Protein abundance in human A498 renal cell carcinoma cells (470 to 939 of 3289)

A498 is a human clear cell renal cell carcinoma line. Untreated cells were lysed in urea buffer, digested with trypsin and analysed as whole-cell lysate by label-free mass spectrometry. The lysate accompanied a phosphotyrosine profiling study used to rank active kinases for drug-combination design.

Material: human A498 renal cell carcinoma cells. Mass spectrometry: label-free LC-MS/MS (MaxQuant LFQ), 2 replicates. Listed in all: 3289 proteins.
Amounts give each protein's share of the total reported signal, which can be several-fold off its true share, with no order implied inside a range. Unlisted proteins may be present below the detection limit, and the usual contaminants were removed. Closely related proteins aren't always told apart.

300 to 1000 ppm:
  ANXA3 – Annexin A3
  ANXA7 – Annexin A7
  ARF4 – ADP-ribosylation factor 4
  ATP2A2/ATP2A1/ATP2A3 – Sarcoplasmic/endoplasmic reticulum calcium ATPase 2
  CALD1 – Caldesmon
  CD59 – CD59 glycoprotein
  CD70 – CD70 antigen
  CDC37 – Hsp90 co-chaperone Cdc37
  CDV3 – Protein CDV3 homolog
  CNN2 – Calponin-2
  COPG1 – Coatomer subunit gamma-1
  CSDE1 – Cold shock domain-containing protein E1
  DYNLL1 – Dynein light chain 1, cytoplasmic
  EIF6 – Eukaryotic translation initiation factor 6
  ELAVL1/ELAVL2/ELAVL4 – ELAV-like protein 1
  GCLM – Glutamate--cysteine ligase regulatory subunit
  GMPS – GMP synthase [glutamine-hydrolyzing]
  KIF5B – Kinesin-1 heavy chain
  MCM6 – DNA replication licensing factor MCM6
  NARS1 – Asparagine--tRNA ligase, cytoplasmic
  NUDC – Nuclear migration protein nudC
  PAK2 – Serine/threonine-protein kinase PAK 2
  PAPSS2 – Bifunctional 3'-phosphoadenosine 5'-phosphosulfate synthase 2
  PSAP – Prosaposin
  PSMC1 – 26S proteasome regulatory subunit 4
  PSMD13 – 26S proteasome non-ATPase regulatory subunit 13
  PSMD3 – 26S proteasome non-ATPase regulatory subunit 3
  RAB11B/RAB11A – Ras-related protein Rab-11B
  RAB5C/RAB5B – Ras-related protein Rab-5C
  RAP1B/RAP1BL – Ras-related protein Rap-1b
  RPL19 – Large ribosomal subunit protein eL19
  RPS15 – Small ribosomal subunit protein uS19
  RPS26/RPS26P11 – Small ribosomal subunit protein eS26
  RPS28 – Small ribosomal subunit protein eS28
  SF3B2 – Splicing factor 3B subunit 2
  SRSF3 – Serine/arginine-rich splicing factor 3
  SSBP1 – Single-stranded DNA-binding protein, mitochondrial
  SULT1A4/SULT1A3 – Sulfotransferase 1A4
  TMSB4X – Thymosin beta-4

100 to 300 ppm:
  ABCE1 – ATP-binding cassette sub-family E member 1
  ABCF2 – ATP-binding cassette sub-family F member 2
  ACAT1 – Acetyl-CoA acetyltransferase, mitochondrial
  ACBD3 – Golgi resident protein GCP60
  ACO1/PDE2A – Cytoplasmic aconitate hydratase
  ACO2 – Aconitate hydratase, mitochondrial
  ACSL3 – Fatty acid CoA ligase Acsl3
  ACSL4 – Long-chain-fatty-acid--CoA ligase 4
  ACTR1A – Alpha-centractin
  ADAR – Double-stranded RNA-specific adenosine deaminase
  ADSS2/ADSS1 – Adenylosuccinate synthetase isozyme 2
  AHCYL1/AHCYL2 – S-adenosylhomocysteine hydrolase-like protein 1
  AIFM1 – Apoptosis-inducing factor 1, mitochondrial
  AIMP2 – Aminoacyl tRNA synthase complex-interacting multifunctional protein 2
  AK1 – Adenylate kinase isoenzyme 1
  AK2 – Adenylate kinase 2, mitochondrial
  AKR1A1 – Aldo-keto reductase family 1 member A1
  AKR1C2 – Aldo-keto reductase family 1 member C2
  ALCAM – CD166 antigen
  ALDH18A1 – Delta-1-pyrroline-5-carboxylate synthase
  ALDH7A1 – Alpha-aminoadipic semialdehyde dehydrogenase
  ALDH9A1 – 4-trimethylaminobutyraldehyde dehydrogenase
  ANLN – Anillin
  ANP32A/ANP32D/ANP32CP – Acidic leucine-rich nuclear phosphoprotein 32 family member A
  ANP32B – Acidic leucine-rich nuclear phosphoprotein 32 family member B
  ANXA11/ANXA13 – Annexin A11
  AP2A1 – AP-2 complex subunit alpha-1
  APEX1 – DNA repair nuclease/redox regulator APEX1
  APP – Amyloid-beta precursor protein
  APRT – Adenine phosphoribosyltransferase
  ARCN1 – Coatomer subunit delta
  ARPC3 – Actin-related protein 2/3 complex subunit 3
  ARPC4 – Actin-related protein 2/3 complex subunit 4
  ARPC5 – Actin-related protein 2/3 complex subunit 5
  ASNS – Asparagine synthetase [glutamine-hydrolyzing]
  ATOX1 – Copper transport protein ATOX1
  ATP1B1 – Sodium/potassium-transporting ATPase subunit beta-1
  ATP5PD – ATP synthase peripheral stalk subunit d, mitochondrial
  ATP5PO – ATP synthase peripheral stalk subunit OSCP, mitochondrial
  ATP6V1B2/ATP6V1B1 – V-type proton ATPase subunit B, brain isoform
  ATXN10 – Ataxin-10
  ATXN2L – Ataxin-2-like protein
  B2M – Beta-2-microglobulin
  BAG3 – BAG family molecular chaperone regulator 3
  BCAP31 – B-cell receptor-associated protein 31
  BIN1 – Myc box-dependent-interacting protein 1
  BLVRA – Biliverdin reductase A
  BOLA2 – BolA-like protein 2
  BRIX1 – Ribosome biogenesis protein BRX1 homolog
  BUB3 – Mitotic checkpoint protein BUB3
  C1QBP – Complement component 1 Q subcomponent-binding protein, mitochondrial
  CA2 – Carbonic anhydrase 2
  CAPN1 – Calpain-1 catalytic subunit
  CAPZA2 – F-actin-capping protein subunit alpha-2
  CAST – Calpastatin
  CBR3 – Carbonyl reductase [NADPH] 3
  CBX5 – Chromobox protein homolog 5
  CCAR2 – Cell cycle and apoptosis regulator protein 2
  CD109 – CD109 antigen
  CDC42/RHOJ/RHOQ – Cell division control protein 42 homolog
  CDK1/CDK3/CDK15/… – Cyclin-dependent kinase 1
  CHCHD2/CHCHD2P9 – Coiled-coil-helix-coiled-coil-helix domain-containing protein 2
  CHD4 – Chromodomain-helicase-DNA-binding protein 4
  CKAP5 – Cytoskeleton-associated protein 5
  CLTA – Clathrin light chain A
  CMBL – Carboxymethylenebutenolidase homolog
  CMPK1 – UMP-CMP kinase
  CNBP – CCHC-type zinc finger nucleic acid binding protein
  CNN3 – Calponin-3
  CNPY2 – Protein canopy homolog 2
  COLGALT1 – Procollagen galactosyltransferase 1
  COMT – Catechol O-methyltransferase
  COPE – Coatomer subunit epsilon
  COX4I1 – Cytochrome c oxidase subunit 4 isoform 1, mitochondrial
  COX5A – Cytochrome c oxidase subunit 5A, mitochondrial
  COX5B – Cytochrome c oxidase subunit 5B, mitochondrial
  CRIP2 – Cysteine-rich protein 2
  CSNK2A1/CSNK2A3 – Casein kinase II subunit alpha
  CSTB – Cystatin-B
  CTNNB1 – Catenin beta-1
  CTNND1 – Catenin delta-1
  CTPS1 – CTP synthase 1
  CYB5B – Cytochrome b5 type B
  CYB5R3 – NADH-cytochrome b5 reductase 3
  CYFIP1 – Cytoplasmic FMR1-interacting protein 1
  CYRIB – CYFIP-related Rac1 interactor B
  DAZAP1 – DAZ-associated protein 1
  DBN1 – Drebrin
  DBNL – Drebrin-like protein
  DCTN1 – Dynactin subunit 1
  DCTN2 – Dynactin subunit 2
  DDT/DDTL – D-dopachrome decarboxylase
  DDX17 – Probable ATP-dependent RNA helicase DDX17
  DDX18 – ATP-dependent RNA helicase DDX18
  DDX19A/DDX25 – ATP-dependent RNA helicase DDX19A
  DDX39B – Spliceosome RNA helicase DDX39B
  DDX42 – ATP-dependent RNA helicase DDX42
  DDX46 – Probable ATP-dependent RNA helicase DDX46
  DDX54 – ATP-dependent RNA helicase DDX54
  DDX6 – Probable ATP-dependent RNA helicase DDX6
  DHCR24 – Delta(24)-sterol reductase
  DKC1 – H/ACA ribonucleoprotein complex subunit DKC1
  DLD – Dihydrolipoyl dehydrogenase, mitochondrial
  DNAJB1 – DnaJ homolog subfamily B member 1
  DNM1 – Dynamin-1
  DNM2 – Dynamin-2
  DYNC1I2 – Cytoplasmic dynein 1 intermediate chain 2
  ECHS1 – Enoyl-CoA hydratase, mitochondrial
  EFHD2/EFHD1 – EF-hand domain-containing protein D2
  EGFR/ERBB4/ERBB2 – Epidermal growth factor receptor
  EHD2 – EH domain-containing protein 2
  EIF1AX – Eukaryotic translation initiation factor 1A, X-chromosomal
  EIF2A – Eukaryotic translation initiation factor 2A
  EIF2S2 – Eukaryotic translation initiation factor 2 subunit 2
  EIF3E – Eukaryotic translation initiation factor 3 subunit E
  EIF3F – Eukaryotic translation initiation factor 3 subunit F
  EIF3G – Eukaryotic translation initiation factor 3 subunit G
  EIF3H – Eukaryotic translation initiation factor 3 subunit H
  EIF3K – Eukaryotic translation initiation factor 3 subunit K
  EIF3M – Eukaryotic translation initiation factor 3 subunit M
  EIF4A3 – Eukaryotic initiation factor 4A-III
  EIF4B – Eukaryotic translation initiation factor 4B
  EIF4E – Eukaryotic translation initiation factor 4E
  EIF4G2 – Eukaryotic translation initiation factor 4 gamma 2
  EIF5 – Eukaryotic translation initiation factor 5
  EIF5B – Eukaryotic translation initiation factor 5B
  ELOB – Elongin-B
  ELOC – Elongin-C
  EML4 – Echinoderm microtubule-associated protein-like 4
  ENAH/EVL – Protein enabled homolog
  EPB41L1 – Band 4.1-like protein 1
  EPB41L2 – Band 4.1-like protein 2
  EPHA2/EPHB1/EPHB3/… – Ephrin type-A receptor 2
  EPS8L2 – Epidermal growth factor receptor kinase substrate 8-like protein 2
  ERH – Enhancer of rudimentary homolog
  ESD – S-formylglutathione hydrolase
  ETF1 – Eukaryotic peptide chain release factor subunit 1
  ETFA – Electron transfer flavoprotein subunit alpha, mitochondrial
  ETFB – Electron transfer flavoprotein subunit beta
  EWSR1 – RNA-binding protein EWS
  FAH – Fumarylacetoacetase
  FAU – Ubiquitin-like FUBI-ribosomal protein eS30 fusion protein
  FBL – rRNA 2'-O-methyltransferase fibrillarin
  FDPS – Farnesyl pyrophosphate synthase
  FKBP1A – Peptidyl-prolyl cis-trans isomerase FKBP1A
  FN1 – Fibronectin
  FUBP3 – Far upstream element-binding protein 3
  FXR1 – RNA-binding protein FXR1
  G3BP2 – Ras GTPase-activating protein-binding protein 2
  GBE1 – 1,4-alpha-glucan-branching enzyme
  GCN1 – Stalled ribosome sensor GCN1
  GFUS – GDP-L-fucose synthase
  GLO1 – Lactoylglutathione lyase
  GLRX3 – Glutaredoxin-3
  GNPDA1 – Glucosamine-6-phosphate deaminase 1
  GORASP2 – Golgi reassembly-stacking protein 2
  GOT1 – Aspartate aminotransferase, cytoplasmic
  GRB2 – Growth factor receptor-bound protein 2
  GRHPR – Glyoxylate reductase/hydroxypyruvate reductase
  GRPEL1 – GrpE protein homolog 1, mitochondrial
  GSN/DNAI7 – Gelsolin
  GSS – Glutathione synthetase
  GSTK1 – Glutathione S-transferase kappa 1
  GTF2I/GTF2IRD2/GTF2IRD2B – General transcription factor II-I
  H2AZ2/H2AZ1 – Histone H2A.V
  HADHB – Trifunctional enzyme subunit beta, mitochondrial
  HARS1 – Histidine--tRNA ligase, cytoplasmic
  HK1 – Hexokinase-1
  HLA-B – HLA class I histocompatibility antigen, B alpha chain
  HM13 – Signal peptide peptidase
  HMGB2 – High mobility group protein B2
  HMGCS1/HMGCS2 – Hydroxymethylglutaryl-CoA synthase, cytoplasmic
  HMOX2 – Heme oxygenase 2
  HNRNPDL – Heterogeneous nuclear ribonucleoprotein D-like
  HNRNPH3 – Heterogeneous nuclear ribonucleoprotein H3
  HNRNPR – Heterogeneous nuclear ribonucleoprotein R
  HNRNPUL1 – Heterogeneous nuclear ribonucleoprotein U-like protein 1
  HPCAL1/HPCA – Hippocalcin-like protein 1
  HPRT1 – Hypoxanthine-guanine phosphoribosyltransferase
  HSD17B10 – 3-hydroxyacyl-CoA dehydrogenase type-2
  HSP90AB2P – Putative heat shock protein HSP 90-beta 2
  HSPA4L – Heat shock 70 kDa protein 4L
  HYOU1/TEX15 – Hypoxia up-regulated protein 1
  IARS2 – Isoleucine--tRNA ligase, mitochondrial
  ICAM1 – Intercellular adhesion molecule 1
  IGF2R – Cation-independent mannose-6-phosphate receptor
  IMMT – MICOS complex subunit MIC60
  IMPDH2 – Inosine-5'-monophosphate dehydrogenase 2
  ITGB3 – Integrin beta-3
  JPT1 – Jupiter microtubule associated homolog 1
  JPT2 – Jupiter microtubule associated homolog 2
  KHDRBS1/KHDRBS2 – KH domain-containing, RNA-binding, signal transduction-associated protein 1
  KPNA4 – Importin subunit alpha-3
  KYNU – Kynureninase
  LACTB2 – Endoribonuclease LACTB2
  LAMP1 – Lysosome-associated membrane glycoprotein 1
  LARS1 – Leucine--tRNA ligase, cytoplasmic
  LGALS3 – Galectin-3
  LMAN1 – Protein ERGIC-53
  LMNB2 – Lamin-B2
  LONP1 – Lon protease homolog, mitochondrial
  LRRFIP1 – Leucine-rich repeat flightless-interacting protein 1
  LTA4H – Leukotriene A-4 hydrolase
  LUC7L2/FMC1 – Putative RNA-binding protein Luc7-like 2
  MACF1 – Microtubule-actin cross-linking factor 1, isoforms 1/2/3/4/5
  MACROH2A1 – Core histone macro-H2A.1
  MAP2K1 – Dual specificity mitogen-activated protein kinase kinase 1
  MAPK1 – Mitogen-activated protein kinase 1
  MARCKS – Myristoylated alanine-rich C-kinase substrate
  MCM3 – DNA replication licensing factor MCM3
  MCM5 – DNA replication licensing factor MCM5
  METAP1 – Methionine aminopeptidase 1
  METAP2 – Methionine aminopeptidase 2
  MEX3D – RNA-binding protein MEX3D
  MGST1 – Microsomal glutathione S-transferase 1
  MTAP – S-methyl-5'-thioadenosine phosphorylase
  MX1/MX2 – Interferon-induced GTP-binding protein Mx1
  MYBBP1A – Myb-binding protein 1A
  MYDGF – Myeloid-derived growth factor
  MYO1B/MYO1A – Unconventional myosin-Ib
  NAA10/NAA11 – N-alpha-acetyltransferase 10
  NAA15/NAA16 – N-alpha-acetyltransferase 15, NatA auxiliary subunit
  NANS – N-acetylneuraminate-9-phosphate synthase
  NAP1L4 – Nucleosome assembly protein 1-like 4
  NAPA/NAPB – Alpha-soluble NSF attachment protein
  NASP – Nuclear autoantigenic sperm protein
  NDUFA5 – NADH dehydrogenase [ubiquinone] 1 alpha subcomplex subunit 5
  NDUFS1 – NADH-ubiquinone oxidoreductase 75 kDa subunit, mitochondrial
  NEDD4 – E3 ubiquitin-protein ligase NEDD4
  NIBAN1/RAPGEFL1 – Protein Niban 1
  NIBAN2 – Protein Niban 2
  NMT1 – Glycylpeptide N-tetradecanoyltransferase 1
  NOP2 – 28S rRNA (cytosine(4447)-C(5))-methyltransferase
  NOP56 – Nucleolar protein 56
  NOP58 – Nucleolar protein 58
  NPLOC4 – Nuclear protein localization protein 4 homolog
  NSF – Vesicle-fusing ATPase
  NSFL1C – NSFL1 cofactor p47
  NSUN2 – RNA cytosine C(5)-methyltransferase NSUN2
  NUDT21 – Cleavage and polyadenylation specificity factor subunit 5
  NUDT5 – ADP-sugar pyrophosphatase
  NUP155 – Nuclear pore complex protein Nup155
  NUP93 – Nuclear pore complex protein Nup93
  NUTF2 – Nuclear transport factor 2
  OAT – Ornithine aminotransferase, mitochondrial
  OTUB1 – Ubiquitin thioesterase OTUB1
  PABPC4/PABPC4L – Polyadenylate-binding protein 4
  PACSIN2 – Protein kinase C and casein kinase substrate in neurons protein 2
  PAFAH1B1 – Platelet-activating factor acetylhydrolase IB subunit beta
  PALLD – Palladin
  PCMT1 – Protein-L-isoaspartate(D-aspartate) O-methyltransferase
  PDCD6 – Programmed cell death protein 6
  PDLIM7 – PDZ and LIM domain protein 7
  PDXK – Pyridoxal kinase
  PFAS – Phosphoribosylformylglycinamidine synthase
  PFKM – ATP-dependent 6-phosphofructokinase, muscle type
  PFN2 – Profilin-2
  PGAM5 – Serine/threonine-protein phosphatase PGAM5, mitochondrial
  PGLS – 6-phosphogluconolactonase
  PGM1 – Phosphoglucomutase-1
  PGRMC1 – Membrane-associated progesterone receptor component 1
  PITPNB – Phosphatidylinositol transfer protein beta isoform
  PITRM1 – Presequence protease, mitochondrial
  PLAA – Phospholipase A-2-activating protein
  PLOD2 – Procollagen-lysine,2-oxoglutarate 5-dioxygenase 2
  PML – Protein PML
  PNP – Purine nucleoside phosphorylase
  POP1 – Ribonucleases P/MRP protein subunit POP1
  POR – NADPH--cytochrome P450 reductase
  PPA2 – Inorganic pyrophosphatase 2, mitochondrial
  PPM1G – Protein phosphatase 1G
  PPP1CB – Serine/threonine-protein phosphatase PP1-beta catalytic subunit
  PRDX2 – Peroxiredoxin-2
  PRDX4 – Peroxiredoxin-4
  PRDX5 – Peroxiredoxin-5, mitochondrial
  PRKAR1A – cAMP-dependent protein kinase type I-alpha regulatory subunit
  PRPF19 – Pre-mRNA-processing factor 19
  PSMA2 – Proteasome subunit alpha type-2
  PSMA3 – Proteasome subunit alpha type-3
  PSMA4 – Proteasome subunit alpha type-4
  PSMB1 – Proteasome subunit beta type-1
  PSMB2 – Proteasome subunit beta type-2
  PSMB5 – Proteasome subunit beta type-5
  PSMC3 – 26S proteasome regulatory subunit 6A
  PSMC4 – 26S proteasome regulatory subunit 6B
  PSMC6 – 26S proteasome regulatory subunit 10B
  PSMD10 – 26S proteasome non-ATPase regulatory subunit 10
  PSMD12 – 26S proteasome non-ATPase regulatory subunit 12
  PSMD14 – 26S proteasome non-ATPase regulatory subunit 14
  PSMD4 – 26S proteasome non-ATPase regulatory subunit 4
  PSMD6 – 26S proteasome non-ATPase regulatory subunit 6
  PSMD7 – 26S proteasome non-ATPase regulatory subunit 7
  PSMD8 – 26S proteasome non-ATPase regulatory subunit 8
  PSME2 – Proteasome activator complex subunit 2
  PSME3 – Proteasome activator complex subunit 3
  PSPH – Phosphoserine phosphatase
  PTMA – Prothymosin alpha
  PUF60 – Poly(U)-binding-splicing factor PUF60
  PXN – Paxillin
  PYCR1 – Pyrroline-5-carboxylate reductase 1, mitochondrial
  QARS1 – Glutamine--tRNA ligase
  QPRT – Nicotinate-nucleotide pyrophosphorylase [carboxylating]
  RAB14 – Ras-related protein Rab-14
  RAB18 – Ras-related protein Rab-18
  RAB6A/RAB6B/RAB6C – Ras-related protein Rab-6A
  RAD23B – UV excision repair protein RAD23 homolog B
  RALY – RNA-binding protein Raly
  RANBP2/RGPD4 – E3 SUMO-protein ligase RanBP2
  RANGAP1 – Ran GTPase-activating protein 1
  RBBP4 – Histone-binding protein RBBP4
  RBBP9 – Serine hydrolase RBBP9
  RBM14 – RNA-binding protein 14
  RBM3 – RNA-binding protein 3
  RBM8A – RNA-binding protein 8A
  RCC1 – Regulator of chromosome condensation
  RCC2 – Protein RCC2
  RDH10 – Retinol dehydrogenase 10
  RECQL – ATP-dependent DNA helicase Q1
  RHOG – Rho-related GTP-binding protein RhoG
  RNF213 – E3 ubiquitin-protein ligase RNF213
  RPL22 – Large ribosomal subunit protein eL22
  RPL29 – Large ribosomal subunit protein eL29
  RPL34 – Large ribosomal subunit protein eL34
  RPL35A – Large ribosomal subunit protein eL33
  RPL36AL/RPL36A – Ribosomal protein eL42-like
  RPL39P5/RPL39 – Putative ribosomal protein eL39-like 5
  RPLP1 – Large ribosomal subunit protein P1
  RPN2 – Dolichyl-diphosphooligosaccharide--protein glycosyltransferase subunit 2
  RPS10/RPS10P5 – Small ribosomal subunit protein eS10
  RPS17 – Small ribosomal subunit protein eS17
  RPS23 – Small ribosomal subunit protein uS12
  RPS24 – Small ribosomal subunit protein eS24
  RPS27 – Small ribosomal subunit protein eS27
  RPS29 – Small ribosomal subunit protein uS14
  RRP1B – Ribosomal RNA processing protein 1 homolog B
  RSL1D1 – Ribosomal L1 domain-containing protein 1
  RUVBL1 – RuvB-like 1
  RUVBL2 – RuvB-like 2
  S100A6 – Protein S100-A6
  SAE1 – SUMO-activating enzyme subunit 1
  SAFB2 – Scaffold attachment factor B2
  SAR1A – Small COPII coat GTPase SAR1A
  SARNP – SAP domain-containing ribonucleoprotein
  SARS1 – Serine--tRNA ligase, cytoplasmic
  SBDS – Ribosome maturation protein SBDS
  SCAMP3 – Secretory carrier-associated membrane protein 3
  SDHA – Succinate dehydrogenase [ubiquinone] flavoprotein subunit, mitochondrial
  SEC13 – Protein SEC13 homolog
  SEC22B – Vesicle-trafficking protein SEC22b
  SEC23B – Protein transport protein Sec23B
  SEC31A – Protein transport protein Sec31A
  SEPTIN11 – Septin-11
  SF3A1 – Splicing factor 3A subunit 1
  SF3A3 – Splicing factor 3A subunit 3
  SFN – 14-3-3 protein sigma
  SH3BGRL3 – SH3 domain-binding glutamic acid-rich-like protein 3
  SH3GL1/SH3GL2 – Endophilin-A2
  SKP1 – S-phase kinase-associated protein 1
  SLC25A3 – Solute carrier family 25 member 3
  SLC25A6 – ADP/ATP translocase 3
  SLC4A2/SLC4A3 – Anion exchange protein 2
  SLC7A5/SLC7A7 – Large neutral amino acids transporter small subunit 1
  SLIRP – SRA stem-loop-interacting RNA-binding protein, mitochondrial
  SMC2 – Structural maintenance of chromosomes protein 2
  SMS – Spermine synthase
  SNCG – Gamma-synuclein
  SNRNP70 – U1 small nuclear ribonucleoprotein 70 kDa
  SNRPB/SNRPN – Small nuclear ribonucleoprotein-associated proteins B and B'
  SNRPD1 – Small nuclear ribonucleoprotein Sm D1
  SNRPD2 – Small nuclear ribonucleoprotein Sm D2
  SNRPD3 – Small nuclear ribonucleoprotein Sm D3
  SNRPF – Small nuclear ribonucleoprotein F
  SNU13 – NHP2-like protein 1
  SORD – Sorbitol dehydrogenase
  SPAG9/MAPK8IP3 – C-Jun-amino-terminal kinase-interacting protein 4
  SPART – Spartin
  SPATS2L – SPATS2-like protein
  SRI – Sorcin
  SRRM2 – Serine/arginine repetitive matrix protein 2
  SRRT – Serrate RNA effector molecule homolog
  SRSF2/SRSF8 – Serine/arginine-rich splicing factor 2
  SRSF6 – Serine/arginine-rich splicing factor 6
  SRSF7 – Serine/arginine-rich splicing factor 7
  SSB – Lupus La protein
  SSRP1 – FACT complex subunit SSRP1
  STAT3 – Signal transducer and activator of transcription 3
  STOM – Stomatin
  STOML2 – Stomatin-like protein 2, mitochondrial
  SUB1 – Activated RNA polymerase II transcriptional coactivator p15
  SUPT16H – FACT complex subunit SPT16
  TCEA1/TCEA2 – Transcription elongation factor A protein 1
  TES – Testin
  TFG – Protein TFG
  THRAP3 – Thyroid hormone receptor-associated protein 3
  TMOD3/TMOD1 – Tropomodulin-3
  TNPO1 – Transportin-1
  TOP1 – DNA topoisomerase 1
  TOP2A – DNA topoisomerase 2-alpha
  TPD52L2 – Tumor protein D54
  TPR – Nucleoprotein TPR
  TRA2B – Transformer-2 protein homolog beta
  TRAP1 – Heat shock protein 75 kDa, mitochondrial
  TRIM25 – E3 ubiquitin/ISG15 ligase TRIM25
  TSN – Translin
  TUBA4A – Tubulin alpha-4A chain
  TUBB3 – Tubulin beta-3 chain
  TUBB6 – Tubulin beta-6 chain
  TXNL1 – Thioredoxin-like protein 1
  U2AF1/U2AF1L4 – Splicing factor U2AF 35 kDa subunit
  U2AF2 – Splicing factor U2AF 65 kDa subunit
  UBA2 – SUMO-activating enzyme subunit 2
  UBAP2L – Ubiquitin-associated protein 2-like
  UBE2L3 – Ubiquitin-conjugating enzyme E2 L3
  UBE2M – NEDD8-conjugating enzyme Ubc12
  UBE2N/UBE2NL – Ubiquitin-conjugating enzyme E2 N
  UBE2V1 – Ubiquitin-conjugating enzyme E2 variant 1
  UBQLN1 – Ubiquilin-1
  UBR4 – E3 ubiquitin-protein ligase UBR4
  UGP2 – UTP--glucose-1-phosphate uridylyltransferase
  UPF1 – Regulator of nonsense transcripts 1
  UQCRC2 – Cytochrome b-c1 complex subunit 2, mitochondrial
  USO1/DENND4C – General vesicular transport factor p115
  USP14 – Ubiquitin carboxyl-terminal hydrolase 14
  USP5 – Ubiquitin carboxyl-terminal hydrolase 5
  VASP – Vasodilator-stimulated phosphoprotein
  VDAC3 – Non-selective voltage-gated ion channel VDAC3
  VPS35 – Vacuolar protein sorting-associated protein 35
  WARS1 – Tryptophan--tRNA ligase, cytoplasmic
  XPO1 – Exportin-1
  YARS1 – Tyrosine--tRNA ligase, cytoplasmic
  ZC3HAV1 – Zinc finger CCCH-type antiviral protein 1